**CEPT1 – Choline/ethanolamine phosphotransferase 1 in Canis lupus [E2QV13]**

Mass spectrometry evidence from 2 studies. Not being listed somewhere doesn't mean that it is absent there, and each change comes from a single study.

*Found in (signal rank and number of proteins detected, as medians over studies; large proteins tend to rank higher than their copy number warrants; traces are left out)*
- endothelial colony-forming cells | rank 2600 of 7200 (1 study)

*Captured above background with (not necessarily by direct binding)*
- claudin 10b pull-down vs GFP alone [anti-GFP pull-downs from MDCK-C7 cells expressing tagged human claudins or GFP]: 3.3× (n=4)
- claudin 12 pull-down vs GFP alone [anti-GFP pull-downs from MDCK-C7 cells expressing tagged human claudins or GFP]: 3.8× (n=4)
- claudin 14 pull-down vs GFP alone [anti-GFP pull-downs from MDCK-C7 cells expressing tagged human claudins or GFP]: quantified only in Claudin 14 (n=4)
- claudin 5 pull-down vs GFP alone [anti-GFP pull-downs from MDCK-C7 cells expressing tagged human claudins or GFP]: 2.9× (n=4)